== Enterococcus faecalis OG1RF proteome at 4 h versus 1 h after dilution into fresh BHI broth ==

Enterococcus faecalis OG1RF was diluted from overnight cultures into fresh brain heart infusion broth and grown statically at 37 °C. Cells at 4 h, during exponential growth, are compared with cells at 1 h, in lag phase. Lag-phase cells can retain features of the stationary-phase culture they came from.

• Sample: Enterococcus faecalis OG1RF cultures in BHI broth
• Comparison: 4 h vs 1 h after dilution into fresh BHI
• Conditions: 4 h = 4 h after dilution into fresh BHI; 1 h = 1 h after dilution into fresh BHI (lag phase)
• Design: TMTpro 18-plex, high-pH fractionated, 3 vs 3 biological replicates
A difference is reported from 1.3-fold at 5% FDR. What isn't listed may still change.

Of 507 proteins compared, 16 were higher and 51 lower in “4 h” than in “1 h”.

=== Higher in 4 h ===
M4 family metallopeptidase coccolysin (gelE): 4.1-fold, 3/3 agree; tyrosine-tyramine antiporter (tyrP): 2.9-fold, 3/3 agree; cytochrome d ubiquinol oxidase subunit II (cydB): 2.7-fold, 3/3 agree; tyrosine decarboxylase (tdc): 2.2-fold, 3/3 agree; alkyl hydroperoxide reductase subunit C (ahpC): 1.9-fold, 3/3 agree; thiamine phosphate synthase (thiE): 1.7-fold, 3/3 agree; enterococcin EntV (entV): 1.7-fold, 3/3 agree; membrane protein insertase YidC (yidC): 1.6-fold, 3/3 agree; serine proteinase SprE (sprE): 1.6-fold, 3/3 agree.
oligopeptide ABC transporter permease Opp1C (opp1C): 1.6-fold, 3/3 agree; phosphate ABC transporter permease subunit PstC (pstC): 1.5-fold, 3/3 agree; F0F1 ATP synthase subunit A (atpB): 1.5-fold, 3/3 agree; tRNA epoxyqueuosine(34) reductase QueG (queG): 1.5-fold, 3/3 agree; tRNA pseudouridine(38-40) synthase TruA (truA): 1.4-fold, 3/3 agree; alpha-glucosidase (ygjK): 1.4-fold, 3/3 agree; anaerobic ribonucleoside-triphosphate reductase (nrdD): 1.4-fold, 3/3 agree.

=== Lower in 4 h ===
ATP-dependent chaperone ClpB (clpB): 4.3-fold, 3/3 agree; carbamate kinase (arcC): 3.6-fold, 3/3 agree; ornithine carbamoyltransferase (argF): 3.1-fold, 3/3 agree; arginine deiminase (arcA): 3-fold, 3/3 agree; ATP synthase F0 subunit C (atpE): 2.8-fold, 3/3 agree; 3-deoxy-7-phosphoheptulonate synthase (aroF): 2.7-fold, 3/3 agree; tyrosine--tRNA ligase (tyrS): 2.6-fold, 3/3 agree; citrate lyase subunit alpha (citF): 2.2-fold, 3/3 agree; citrate (pro-3S)-lyase subunit beta (citE): 2.1-fold, 3/3 agree; carbamoyl-phosphate synthase large subunit (carB): 2.1-fold, 3/3 agree; citrate lyase holo- (citX): 2.1-fold, 3/3 agree; dihydroxyacetone kinase subunit DhaK (dhaK): 2.1-fold, 3/3 agree; chorismate synthase (aroC): 2.1-fold, 3/3 agree; transcription-repair coupling factor (mfd): 2-fold, 3/3 agree; 3-dehydroquinate synthase (aroB): 2-fold, 3/3 agree; alkaline shock response membrane anchor protein AmaP (amaP): 2-fold, 3/3 agree; citC: 1.9-fold, 3/3 agree; molecular chaperone DnaK (dnaK): 1.9-fold, 3/3 agree; dihydroxyacetone kinase phosphoryl donor subunit DhaM (dhaM): 1.9-fold, 3/3 agree; dihydroxyacetone kinase subunit DhaL (dhaL): 1.9-fold, 3/3 agree; shikimate dehydrogenase (aroE): 1.8-fold, 3/3 agree; excinuclease ABC subunit UvrA (uvrA): 1.7-fold, 3/3 agree; helicase-exonuclease AddAB subunit AddA (addA): 1.7-fold, 3/3 agree; D-alanyl-lipoteichoic acid biosynthesis protein DltD (dltD): 1.7-fold, 3/3 agree; 3-phosphoshikimate 1-carboxyvinyltransferase (aroA): 1.6-fold, 3/3 agree; citrate lyase acyl carrier protein (citD): 1.6-fold, 3/3 agree; 30S ribosomal protein S14 (rpsN): 1.6-fold, 3/3 agree; bifunctional hydroxymethylpyrimidine kinase/phosphomethylpyrimidine kinase (thiD): 1.6-fold, 3/3 agree.
DNA-directed RNA polymerase subunit beta' (rpoC): 1.6-fold, 3/3 agree; alcohol dehydrogenase AdhP (adhP): 1.6-fold, 3/3 agree; 5-dehydro-4-deoxy-D-glucuronate isomerase (kduI): 1.5-fold, 3/3 agree; tRNA 2-thiouridine(34) synthase MnmA (mnmA): 1.5-fold, 3/3 agree; heat-inducible transcriptional repressor HrcA (hrcA): 1.5-fold, 3/3 agree; Na+/H+ antiporter NhaC (nhaC): 1.5-fold, 3/3 agree; DNA mismatch repair protein MutS (mutS): 1.5-fold, 3/3 agree; tagatose-bisphosphate aldolase (lacD): 1.4-fold, 3/3 agree; orotate phosphoribosyltransferase (pyrE): 1.4-fold, 3/3 agree; N-acetylglucosamine-specific PTS transporter subunit IIBC (nagE): 1.4-fold, 3/3 agree; chaperonin GroEL (groL): 1.4-fold, 3/3 agree; DNA-directed RNA polymerase subunit beta (rpoB): 1.4-fold, 3/3 agree; excinuclease ABC subunit UvrB (uvrB): 1.4-fold, 3/3 agree; PTS system trehalose-specific EIIBC component (treP): 1.4-fold, 3/3 agree; molecular chaperone DnaJ (dnaJ): 1.4-fold, 3/3 agree; oligopeptide ABC transporter ATP-binding protein Opp2F (opp2F): 1.4-fold, 3/3 agree; D-alanine--poly(phosphoribitol) ligase subunit DltA (dltA): 1.4-fold, 3/3 agree; oligopeptide ABC transporter substrate-binding protein Opp2A (opp2A): 1.4-fold, 3/3 agree; chromosome segregation protein SMC (smc): 1.3-fold, 3/3 agree; ABC-F type ribosomal protection protein Lsa(A) (lsa(A)): 1.3-fold, 3/3 agree; galactose-1-epimerase (galM): 1.3-fold, 3/3 agree; ribosome silencing factor (rsfS): 1.3-fold, 3/3 agree; orotidine-5'-phosphate decarboxylase (pyrF): 1.3-fold, 3/3 agree.

Higher at 4 h are the secreted proteases GelE and SprE, which are regulated by the Fsr quorum-sensing system, together with tyrosine decarboxylase and the tyrosine–tyramine antiporter TyrP. Lower are the arginine deiminase pathway enzymes (ArcA, ArgF, ArcC), citrate lyase subunits, dihydroxyacetone kinase subunits and several shikimate pathway enzymes, as well as the chaperones ClpB and DnaK.